# DDX10 (ATP-dependent RNA helicase), Sus scrofa [F1SV16]

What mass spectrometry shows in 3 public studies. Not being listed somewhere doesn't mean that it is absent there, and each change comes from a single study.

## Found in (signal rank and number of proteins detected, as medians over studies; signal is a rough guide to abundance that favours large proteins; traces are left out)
* anterior pituitary cells  #2200 of 6400 (1 study)
* pancreatic ductal organoids  #3700 of 8300 (1 study)
* pancreas  #3700 of 6900 (1 study)